== Gallus gallus ACTA2 – Actin, aortic smooth muscle [P08023] ==

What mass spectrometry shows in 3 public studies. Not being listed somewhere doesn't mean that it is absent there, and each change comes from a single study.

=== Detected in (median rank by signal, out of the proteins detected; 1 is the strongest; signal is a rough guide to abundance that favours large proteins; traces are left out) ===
  embryonic fibroblasts | no. 36 of 2300 (1 study)
  brain | no. 200 of 6300 (1 study)
  liver | no. 500 of 5300 (1 study)